Guanine nucleotide-binding protein G(I)/G(S)/G(O) subunit gamma-12 (Gng12) in Mus musculus [Q9DAS9] (entries 1 to 200 of 400)

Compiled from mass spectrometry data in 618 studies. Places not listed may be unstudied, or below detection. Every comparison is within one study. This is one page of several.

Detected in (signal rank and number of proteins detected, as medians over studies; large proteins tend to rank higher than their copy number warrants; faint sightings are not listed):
• gonadal white adipocytes | #270 of 7600 (1 study)
• hematopoietic progenitor cells | #260 of 6600 (1 study)
• renal proximal tubule cells | #170 of 2000 (1 study)
• MIN6 cells | #320 of 5600 (2 studies, 200 to 440)
• spinal cord stem cell cultures | #380 of 7700 (1 study)
• prostate | #250 of 3100 (2 studies, 140 to 360)
• splenic red pulp macrophages | #390 of 6400 (1 study)
• circle of Willis | #310 of 4000 (1 study)
• calvarial osteoblasts | #360 of 4800 (1 study)
• intestinal epithelial cells | #450 of 7300 (1 study)
• small intestine epithelium | #380 of 4200 (2 studies, 350 to 410)
• intestine | #470 of 6000 (4 studies, 290 to 2400)
• hepatocytes | #500 of 6600 (3 studies, 480 to 4100)
• aorta | #390 of 3600 (5 studies, 350 to 670)
• pancreatic cancer organoids | #480 of 5100 (1 study)
• liver-recruited macrophages | #470 of 4600 (1 study)
• jejunum | #540 of 5400 (3 studies, 320 to 540)
• kidney tubules | #570 of 6100 (2 studies, 430 to 700)
• blood basophils | #440 of 3700 (1 study)
• spinal cord | #440 of 3300 (5 studies, 390 to 830)
• Hoxb8-derived neutrophils | #500 of 3900 (1 study)
• stomach | #730 of 7700 (3 studies, 660 to 1600)
• peritoneal macrophages | #690 of 6800 (1 study)
• cecal submucosal edema | #400 of 2100 (1 study)
• glomerulus | #570 of 4200 (5 studies, 140 to 2700)
• suprachiasmatic nucleus | #350 of 1500 (1 study)
• pancreatic islets | #690 of 5700 (6 studies, 190 to 3800)
• brown adipose tissue | #620 of 4700 (8 studies, middle half 580 to 2100)
• Purkinje cells | #480 of 2600 (1 study)
• intestinal crypts | #580 of 3800 (2 studies, 560 to 610)
• astrocytes | #810 of 6800 (2 studies, 120 to 1500)
• bone marrow-derived dendritic cells (Mus musculus with Murine coronavirus) | #500 of 2600 (1 study)
• brain endothelial cells | #650 of 4300 (5 studies, 540 to 900)
• immortalized macrophages | #440 of 1900 (1 study)
• Hoxb8-derived macrophages | #670 of 4300 (1 study)
• pericytes | #740 of 5000 (1 study)
• cerebral cortex | #720 of 4800 (14 studies, middle half 560 to 1200)
• bone marrow-derived dendritic cells | #570 of 2900 (2 studies, 510 to 620)
• Hoxb8 progenitor cells | #740 of 4800 (1 study)
• cerebellum | #640 of 3500 (12 studies, middle half 560 to 1500)
• glomeruli | #1100 of 9700 (1 study)
• ileum | #660 of 3600 (2 studies, 350 to 960)
• frontal cortex | #710 of 4200 (3 studies, 460 to 1500)
• brain | #800 of 5200 (38 studies, middle half 520 to 1400)
• subcutaneous adipose tissue | #880 of 6200 (2 studies, 400 to 1400)
• hypothalamus | #700 of 3900 (9 studies, middle half 480 to 950)
• hippocampus | #740 of 4200 (41 studies, middle half 600 to 1100)
• microglia | #910 of 6300 (7 studies, 270 to 2500)
• bone marrow neutrophils | #710 of 3700 (2 studies, 680 to 740)
• motor cortex | #530 of 2100 (1 study)
• primary hepatocytes | #820 of 4900 (2 studies, 390 to 1300)
• lung | #870 of 5400 (20 studies, middle half 600 to 1600)
• liver sinusoidal endothelial cells | #960 of 6500 (1 study)
• bone marrow-derived macrophages (Mus musculus with Mycobacterium avium) | #560 of 2100 (1 study)
• kidney | #840 of 4800 (24 studies, middle half 560 to 1200)
• lung adenocarcinoma cells | #950 of 5500 (1 study)
• striatum | #910 of 4700 (9 studies, middle half 510 to 970)
• oocytes and preimplantation embryos | #680 of 2600 (1 study)
• superior mesenteric artery | #660 of 2400 (1 study)
• forearm bone | #1100 of 6400 (1 study)
• calvaria | #920 of 4600 (1 study)
• colon epithelial cells | #1000 of 5800 (4 studies, 970 to 2800)
• macrophages | #1000 of 5500 (2 studies)
• visceral adipose tissue | #1100 of 6300 (2 studies, 410 to 1800)
• cornea | #420 of 880 (1 study)
• pancreas | #1200 of 7400 (2 studies, 980 to 1500)
• Hepa 1-6 cells | #1100 of 6100 (2 studies, 320 to 1900)
• small intestine | #1100 of 6000 (2 studies, 510 to 1700)
• thalamus | #1000 of 5200 (2 studies, 680 to 1400)
• pelvis | #1100 of 6100 (1 study)
• Paneth cells | #980 of 4600 (1 study)
• reprogrammed hepatocytes | #910 of 3800 (1 study)
• embryonic fibroblasts | #1200 of 6400 (23 studies, middle half 520 to 1600)
• brainstem | #1000 of 5000 (2 studies, 1000 to 1100)
• femur | #1200 of 6200 (1 study)
• immortalized bone marrow-derived macrophages | #910 of 3500 (3 studies, 820 to 2400)
• MII oocytes | #1100 of 5200 (3 studies, 920 to 3100)
• intestinal organoids | #1100 of 4600 (3 studies, 760 to 1100)
• intestinal villus | #500 of 1000 (1 study)
• skin | #820 of 2700 (3 studies, 780 to 1100)
• pancreatic cancer cells | #1300 of 7100 (1 study)
• forebrain | #700 of 1800 (1 study)
• full-grown oocytes | #760 of 2200 (1 study)
• colon epithelium (Mus musculus with Citrobacter rodentium) | #1300 of 6300 (1 study)
• cornea (Mus musculus with Homo sapiens) | #480 of 830 (1 study)
• aortic arch | #740 of 1900 (2 studies, 430 to 1000)
• distal colon | #1300 of 6000 (1 study)
• AML12 cells | #1100 of 4100 (3 studies, 1100 to 1300)
• AML cells | #1300 of 5600 (1 study)
• 4-cell embryo | #1000 of 3600 (2 studies, 850 to 1200)
• CLU177 cells | #1100 of 4100 (1 study)
• preMegE bone marrow progenitors | #1100 of 4200 (1 study)
• epididymal white adipose tissue | #1200 of 4800 (5 studies, 330 to 3300)
• proximal colon | #1300 of 5900 (1 study)
• MEF cells | #1200 of 5100 (1 study)
• left ventricle | #1200 of 4800 (5 studies, 500 to 2300)
• thymus | #1500 of 7900 (2 studies, 1100 to 2000)
• cardiac outflow tract | #1400 of 6200 (1 study)
• cecum | #1100 of 4200 (1 study)
• gonadal white adipose tissue | #570 of 1000 (1 study)
• colon (Mus musculus with Citrobacter rodentium) | #1200 of 4700 (1 study)
• preosteoclasts | #1300 of 5600 (1 study)
• 2-cell embryo | #840 of 2200 (1 study)
• morula | #1200 of 4300 (2 studies, 660 to 1700)
• mast cells | #1400 of 6600 (1 study)
• Paneth cells (Mus musculus with Salmonella enterica) | #1200 of 4600 (1 study)
• aortic root | #890 of 2400 (1 study)
• colon | #1100 of 3400 (11 studies, middle half 720 to 1700)
• dentate gyrus granule cell layer | #1100 of 3700 (1 study)
• right ventricle | #1300 of 4800 (4 studies, 520 to 2100)
• 1-cell embryo | #920 of 2500 (1 study)
• mIMCD-3 cells | #1300 of 5100 (2 studies, 710 to 1900)
• ileum (Mus musculus with Schistosoma mansoni) | #610 of 1100 (1 study)
• colon absorptive progenitor cells | #750 of 1600 (1 study)
• submandibular gland | #1200 of 3900 (1 study)
• spleen | #1600 of 7500 (9 studies, middle half 1300 to 3200)
• cortex | #1100 of 3400 (4 studies, 530 to 2900)
• BV-2 cells | #1200 of 4300 (4 studies, 930 to 3600)
• corpus callosum | #1400 of 5100 (2 studies, 1100 to 1600)
• hepatoma cells | #1800 of 8600 (1 study)
• bEnd.3 cells | #1400 of 5300 (2 studies, 1200 to 1600)
• ventral tegmental area | #1100 of 3200 (1 study)
• hippocampal CA pyramidal cell layer | #1200 of 3800 (1 study)
• colon tuft cells | #560 of 830 (1 study)
• neural stem cells | #1200 of 4000 (3 studies, 1000 to 5400)
• medial forebrain bundle | #750 of 1500 (1 study)
• dorsal root ganglion | #1700 of 7900 (3 studies, 1700 to 2100)
• leukemia stem cells | #1500 of 6100 (2 studies, 230 to 2900)
• bone marrow-derived macrophages | #1300 of 4300 (10 studies, middle half 710 to 2200)
• spinal cord macrophages | #1800 of 8400 (1 study)
• skin fibroblasts | #1500 of 5400 (1 study)
• ovary | #1700 of 6900 (2 studies, 990 to 2300)
• bone marrow | #1300 of 4400 (4 studies, 1000 to 2700)
• medial prefrontal cortex | #990 of 2400 (1 study)
• colon enterocytes | #790 of 1500 (1 study)
• soleus muscle | #1300 of 4200 (5 studies, 840 to 1800)
• lymph node fibroblastic reticular cells | #1100 of 2800 (1 study)
• oocytes | #1100 of 2800 (4 studies, 760 to 1400)
• kidney medullary cells | #1300 of 4200 (1 study)
• gastrocnemius muscle | #1400 of 4700 (2 studies, 1000 to 1800)
• bone marrow inflammatory monocytes | #1700 of 6700 (1 study)
• preCFU-E bone marrow progenitors | #1400 of 4400 (1 study)
• 8-cell embryo | #1300 of 3900 (2 studies, 1100 to 1400)
• mixed forebrain culture | #1200 of 3300 (1 study)
• cancer-associated fibroblasts | #1500 of 5500 (1 study)
• urine | #760 of 1300 (2 studies, 430 to 1100)
• olfactory bulb | #1500 of 5200 (2 studies, 900 to 2100)
• posterior presomitic mesoderm | #1900 of 7400 (1 study)
• intestinal crypt (Paneth cell-enriched) | #690 of 1000 (1 study)
• fibroblasts | #1700 of 6400 (2 studies, 1500 to 2000)
• small mesenteric artery | #720 of 1100 (1 study)
• middle cerebral artery | #720 of 1100 (1 study)
• hippocampal neurons | #2000 of 8000 (1 study)
• hippocampal graft (Homo sapiens with Mus musculus) | #1900 of 7600 (1 study)
• cortical cultures | #1400 of 4200 (1 study)
• nucleus accumbens | #1400 of 3600 (2 studies, 810 to 1900)
• caudate putamen | #880 of 1500 (1 study)
• prefrontal cortex | #1700 of 5600 (4 studies, 1000 to 2000)
• sublingual gland | #1500 of 3900 (1 study)
• C2C12 myotubes | #1400 of 3800 (3 studies, 1100 to 1700)
• blood myeloid cells | #1800 of 6000 (1 study)
• cultured microglia | #2000 of 7000 (1 study)
• kidney cortex | #970 of 1700 (1 study)
• colon crypt stem cells | #950 of 1600 (1 study)
• back skin | #1400 of 3600 (1 study)
• subcutaneous white adipose tissue | #1900 of 6100 (3 studies, 490 to 2100)
• Hoxb8-FL cells | #1200 of 2600 (1 study)
• cortical neurons | #1800 of 5800 (4 studies, 1000 to 3600)
• RAW264.7 cells (Mus musculus with Streptococcus suis) | #1300 of 2800 (1 study)
• heart | #1600 of 4300 (24 studies, middle half 1200 to 2000)
• sperm | #1600 of 4200 (3 studies, 1100 to 3300)
• anterior presomitic mesoderm | #2100 of 7500 (1 study)
• cardiomyocytes | #1900 of 5800 (2 studies, 610 to 3200)
• pancreatic beta cells | #1300 of 2700 (2 studies, 360 to 2200)
• tendon | #1400 of 3000 (2 studies, 780 to 1900)
• primary neurons | #2400 of 9200 (1 study)
• gonadal adipose tissue | #2100 of 6400 (1 study)
• liver | #1800 of 5100 (71 studies, middle half 1400 to 2500)
• cortical GFP-negative cells | #1800 of 4700 (1 study)
• large intestine | #2200 of 7300 (1 study)
• dentate gyrus | #1600 of 3800 (2 studies, 420 to 2800)
• bone marrow monocytes | #1700 of 4100 (1 study)
• heart left ventricle | #1800 of 4600 (2 studies, 1100 to 2500)
• cortical cultures (Mus musculus with Human alphaherpesvirus 1) | #1700 of 4100 (1 study)
• sciatic nerve | #2200 of 6700 (4 studies, 1400 to 3100)
• tenocytes | #2200 of 6200 (1 study)
• muscle | #1600 of 3500 (2 studies, 1300 to 2000)
• left atrium | #2000 of 5300 (2 studies, 1500 to 2500)
• skeletal muscle fibers | #1200 of 1800 (1 study)
• MutuDC cells | #2200 of 6400 (1 study)
• skeletal muscle | #1700 of 3800 (8 studies, middle half 1100 to 1900)
• somites | #2400 of 7500 (1 study)
• right atrium | #2100 of 5500 (2 studies, 1600 to 2600)
• late 2-cell embryo | #2000 of 5200 (2 studies, 1200 to 2900)
• Ba/F3 cells | #2000 of 4900 (3 studies, 1900 to 2100)
• thoracic aorta | #1900 of 4400 (2 studies, 580 to 3200)
• NIH-3T3 cells | #2100 of 5300 (6 studies, 1000 to 3800)
• TtT/GF cells | #1300 of 2000 (1 study)
• pulmonary artery smooth muscle cells | #1400 of 2200 (1 study)
• late 1-cell embryo | #2200 of 5200 (2 studies, 1300 to 3100)